Title: Subcellular compartment assignments of proteins in endotoxin-treated mouse RAW 264.7 macrophages [1-201 of 807]

RAW 264.7 mouse macrophage-like cells were stimulated with bacterial endotoxin (lipopolysaccharide). Lipopolysaccharide activates Toll-like receptor 4 and triggers an inflammatory response. The cells were then fractionated by differential centrifugation, proteins in the fractions were identified by mass spectrometry, and each protein was assigned to an organelle by matching its distribution across fractions to marker protein sets.

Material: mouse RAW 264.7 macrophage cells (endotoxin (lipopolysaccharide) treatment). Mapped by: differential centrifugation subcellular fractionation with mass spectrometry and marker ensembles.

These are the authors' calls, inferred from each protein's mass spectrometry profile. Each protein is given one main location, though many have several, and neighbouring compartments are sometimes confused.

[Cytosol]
- Alanine--tRNA ligase, cytoplasmic (Aars1)
- Active breakpoint cluster region-related protein (Abr); UniProt's location: cell projection and dendritic spine
- ATP-citrate synthase (Acly)
- Cytosolic acyl coenzyme A thioester hydrolase (Acot7)
- Actin, cytoplasmic 1 (Actb)
- Alpha-actinin-1 (Actn1)
- Alpha-actinin-4 (Actn4)
- Alpha-centractin (Actr1a)
- Beta-centractin (Actr1b)
- Alcohol dehydrogenase class-3 (Adh5)
- Adenylosuccinate synthetase isozyme 1 (Adss1)
- Adenosylhomocysteinase (Ahcy)
- Activator of 90 kDa heat shock protein ATPase homolog 1 (Ahsa1)
- Aminoacyl tRNA synthase complex-interacting multifunctional protein 1 (Aimp1)
- Aminoacyl tRNA synthase complex-interacting multifunctional protein 2 (Aimp2)
- Aldo-keto reductase family 1 member A1 (Akr1a1)
- Aldo-keto reductase family 1 member B1 (Akr1b1)
- Aldehyde dehydrogenase family 16 member A1 (Aldh16a1)
- 4-trimethylaminobutyraldehyde dehydrogenase (Aldh9a1)
- Fructose-bisphosphate aldolase A (Aldoa)
- Fructose-bisphosphate aldolase C (Aldoc)
- Acidic leucine-rich nuclear phosphoprotein 32 family member B (Anp32b); UniProt's location: nucleus
- Acidic leucine-rich nuclear phosphoprotein 32 family member E (Anp32e)
- Annexin A1 (Anxa1)
- Annexin A4 (Anxa4); UniProt's location: zymogen granule membrane
- Annexin A5 (Anxa5)
- Annexin A6 (Anxa6)
- AP-3 complex subunit delta-1 (Ap3d1)
- DNA repair nuclease/redox regulator APEX1 (Apex1)
- Apolipoprotein B receptor (Apobr); UniProt's location: cell membrane
- Adenine phosphoribosyltransferase (Aprt)
- ADP-ribosylation factor 1 (Arf1); UniProt's location: Golgi and synapse
- Rho GTPase-activating protein 45 (Arhgap45)
- Rho GDP-dissociation inhibitor 1 (Arhgdia)
- Rho GDP-dissociation inhibitor 2 (Arhgdib)
- Actin-related protein 2/3 complex subunit 5 (Arpc5)
- Beta-arrestin-2 (Arrb2)
- Asparagine synthetase [glutamine-hydrolyzing] (Asns)
- Bifunctional purine biosynthesis protein ATIC (Atic)
- V-type proton ATPase subunit C 1 (Atp6v1c1)
- BAG family molecular chaperone regulator 2 (Bag2)
- Apoptosis regulator BAX (Bax)
- Transcription factor BTF3 (Btf3)
- eIF5-mimic protein 1 (Bzw2)
- Calcyclin-binding protein (Cacybp)
- Adenylyl cyclase-associated protein 1 (Cap1); UniProt's location: cell membrane
- Macrophage-capping protein (Capg)
- Calpain-2 catalytic subunit (Capn2)
- F-actin-capping protein subunit alpha-2 (Capza2)
- F-actin-capping protein subunit beta (Capzb)
- Cysteine--tRNA ligase, cytoplasmic (Cars1)
- T-complex protein 1 subunit beta (Cct2)
- T-complex protein 1 subunit gamma (Cct3)
- T-complex protein 1 subunit delta (Cct4)
- T-complex protein 1 subunit epsilon (Cct5)
- T-complex protein 1 subunit zeta (Cct6a)
- T-complex protein 1 subunit zeta-2 (Cct6b)
- T-complex protein 1 subunit eta (Cct7)
- T-complex protein 1 subunit theta (Cct8)
- Anamorsin (Ciapin1)
- Creatine kinase B-type (Ckb)
- Chloride intracellular channel protein 1 (Clic1)
- Chloride intracellular channel protein 4 (Clic4)
- UMP-CMP kinase (Cmpk1)
- COP9 signalosome complex subunit 4 (Cops4)
- COP9 signalosome complex subunit 7a (Cops7a)
- Coactosin-like protein (Cotl1)
- Cleavage and polyadenylation specificity factor subunit 6 (Cpsf6)
- Cold shock domain-containing protein E1 (Csde1)
- Tyrosine-protein kinase CSK (Csk)
- Cullin-3 (Cul3)
- CYFIP-related Rac1 interactor B (Cyrib); UniProt's location: membrane and mitochondrion
- Aspartate--tRNA ligase, cytoplasmic (Dars1)
- Drebrin-like protein (Dbnl)
- Dynactin subunit 1 (Dctn1)
- Dynactin subunit 2 (Dctn2)
- DCN1-like protein 1 (Dcun1d1)
- ATP-dependent RNA helicase DDX19A (Ddx19a)
- Deoxyribose-phosphate aldolase (Dera)
- Exosome complex exonuclease RRP44 (Dis3)
- DnaJ homolog subfamily A member 2 (Dnaja2); UniProt's location: membrane
- Deoxyuridine 5'-triphosphate nucleotidohydrolase (Dut); UniProt's location: nucleus
- Cytoplasmic dynein 1 heavy chain 1 (Dync1h1)
- Proteasome adapter and scaffold protein ECM29 (Ecpas)
- Early endosome antigen 1 (Eea1)
- Elongation factor 1-alpha 1 (Eef1a1)
- Elongation factor 1-beta (Eef1b)
- Elongation factor 1-delta (Eef1d); UniProt's location: nucleus
- Elongation factor 1-gamma (Eef1g)
- Elongation factor 2 (Eef2)
- EF hand domain containing 2 (Efhd2)
- Translation initiation factor eIF2B subunit epsilon (Eif2b5)
- Eukaryotic translation initiation factor 3 subunit J-B (Eif3j2)
- Eukaryotic translation initiation factor 3 subunit M (Eif3m)
- Eukaryotic initiation factor 4A-I (Eif4a1)
- Eukaryotic initiation factor 4A-II (Eif4a2)
- Eukaryotic translation initiation factor 4B (Eif4b)
- Eukaryotic translation initiation factor 4E (Eif4e)
- Eukaryotic translation initiation factor 4 gamma 3 (Eif4g3)
- Eukaryotic translation initiation factor 4H (Eif4h)
- Eukaryotic translation initiation factor 5 (Eif5)
- Eukaryotic translation initiation factor 5A-1 (Eif5a)
- Alpha-enolase (Eno1)
- Beta-enolase (Eno3)
- Exosome complex component MTR3 (Exosc6)
- Fatty acid-binding protein 5 (Fabp5)
- Fatty acid synthase (Fasn)
- Peptidyl-prolyl cis-trans isomerase FKBP4 (Fkbp4)
- Filamin-A (Flna)
- Formin-binding protein 1 (Fnbp1)
- Ferritin light polypeptide 1, pseudogene 1 (Ftl1-ps1)
- Far upstream element-binding protein 1 (Fubp1); UniProt's location: nucleus
- Glucose-6-phosphate 1-dehydrogenase X (G6pdx)
- Glycine--tRNA ligase (Gars1)
- Trifunctional purine biosynthetic protein adenosine-3 (Gart)
- Rab GDP dissociation inhibitor beta (Gdi2)
- ATPase GET3 (Get3)
- Glyoxalase domain-containing protein 4 (Glod4); UniProt's location: mitochondrion
- Glutaredoxin-3 (Glrx3)
- Glycerol-3-phosphate dehydrogenase 1-like protein (Gpd1l)
- Gephyrin (Gphn)
- Glucose-6-phosphate isomerase (Gpi)
- Growth factor receptor-bound protein 2 (Grb2)
- Glutamate-rich WD repeat-containing protein 1 (Grwd1); UniProt's location: nucleus and nucleolus
- Gelsolin (Gsn)
- Glutathione reductase, mitochondrial (Gsr)
- Hydroxyacylglutathione hydrolase, mitochondrial (Hagh)
- Histidine--tRNA ligase, cytoplasmic (Hars1)
- Hematopoietic lineage cell-specific protein (Hcls1); UniProt's location: mitochondrion
- Adenosine 5'-monophosphoramidase HINT1 (Hint1)
- Heterogeneous nuclear ribonucleoprotein F (Hnrnpf); UniProt's location: nucleus and nucleoplasm
- Heterogeneous nuclear ribonucleoprotein L-like (Hnrnpll)
- Heterogeneous nuclear ribonucleoprotein U-like protein 1 (Hnrnpul1); UniProt's location: nucleus
- Hypoxanthine-guanine phosphoribosyltransferase (Hprt1)
- Heat shock protein HSP 90-alpha (Hsp90aa1)
- Heat shock protein HSP 90-beta (Hsp90ab1)
- Heat shock 70 kDa protein 4 (Hspa4)
- Heat shock cognate 71 kDa protein (Hspa8)
- Hsp70-binding protein 1 (Hspbp1)
- Heat shock protein 105 kDa (Hsph1)
- Isoleucine--tRNA ligase, cytoplasmic (Iars1)
- Interferon-induced protein 44 (Ifi44)
- Interferon-induced helicase C domain-containing protein 1 (Ifih1)
- Antiviral innate immune response effector IFIT1 (Ifit1)
- Interleukin-1 receptor antagonist protein (Il1rn)
- Phosphatidylinositol 3,4,5-trisphosphate 5-phosphatase 2 (Inppl1)
- Importin-5 (Ipo5)
- Importin-7 (Ipo7)
- Ras GTPase-activating-like protein IQGAP2 (Iqgap2)
- Lysine--tRNA ligase (Kars1)
- BTB/POZ domain-containing protein KCTD12 (Kctd12); UniProt's location: presynaptic cell membrane and postsynaptic cell membrane
- Far upstream element-binding protein 2 (Khsrp)
- Kinesin-1 heavy chain (Kif5b)
- Importin subunit beta-1 (Kpnb1)
- Endoribonuclease LACTB2 (Lactb2); UniProt's location: mitochondrion
- Leucine--tRNA ligase, cytoplasmic (Lars1)
- LIM and SH3 domain protein 1 (Lasp1)
- Lymphocyte cytosolic protein 2 (Lcp2)
- L-lactate dehydrogenase A chain (Ldha)
- Galectin-1 (Lgals1)
- Leupaxin (Lpxn)
- Leucine-rich repeat-containing protein 47 (Lrrc47)
- Lymphocyte-specific protein 1 (Lsp1); UniProt's location: cell membrane
- Dual specificity mitogen-activated protein kinase kinase 1 (Map2k1)
- Methionine--tRNA ligase, cytoplasmic (Mars1)
- DNA replication licensing factor MCM3 (Mcm3); UniProt's location: nucleus and chromosome
- Malate dehydrogenase, cytoplasmic (Mdh1)
- Macrophage migration inhibitory factor (Mif)
- Myosin light polypeptide 6 (Myl6)
- Nascent polypeptide-associated complex subunit alpha (Naca)
- N-acetylneuraminate-9-phosphate synthase (Nans)
- Nucleosome assembly protein 1-like 1 (Nap1l1)
- Asparagine--tRNA ligase, cytoplasmic (Nars1)
- Neutrophil cytosol factor 2 (Ncf2)
- Protein NDRG1 (Ndrg1)
- Protein NDRG2 (Ndrg2)
- Na(+)/H(+) exchange regulatory cofactor NHE-RF1 (Nherf1)
- Notchless protein homolog 1 (Nle1); UniProt's location: nucleus and nucleolus
- Nucleoside diphosphate kinase A (Nme1)
- Nucleoside diphosphate kinase B (Nme2)
- Nitric oxide synthase, inducible (Nos2)
- Oxysterol-binding protein 1 (Osbp)
- Bifunctional phosphoribosylaminoimidazole carboxylase/phosphoribosylaminoimidazole succinocarboxamide synthetase (Paics)
- Parkinson disease protein 7 homolog (Park7)
- Proliferating cell nuclear antigen (Pcna); UniProt's location: nucleus
- 28 kDa heat- and acid-stable phosphoprotein (Pdap1)
- Programmed cell death 6-interacting protein (Pdcd6ip)
- Phosphatidylethanolamine-binding protein 1 (Pebp1)
- ATP-dependent 6-phosphofructokinase, platelet type (Pfkp)
- Profilin-1 (Pfn1)
- Phosphoglycerate mutase 1 (Pgam1)
- 6-phosphogluconate dehydrogenase, decarboxylating (Pgd)
- Phosphoglycerate kinase 1 (Pgk1)
- 6-phosphogluconolactonase (Pgls)
- D-3-phosphoglycerate dehydrogenase (Phgdh)
- Pyruvate kinase PKM (Pkm)
- Cytosolic phospholipase A2 (Pla2g4a)
- 1-phosphatidylinositol 4,5-bisphosphate phosphodiesterase gamma-2 (Plcg2); UniProt's location: membrane raft
- Pleckstrin (Plek)
- Purine nucleoside phosphorylase (Pnp)
- Peptidyl-prolyl cis-trans isomerase A (Ppia)

Mitochondrial assignments include respiratory-chain, import-machinery and matrix proteins such as Cox4i1, Timm29 and Pcca. Nuclear assignments include nucleolar and splicing proteins and lamin A/C.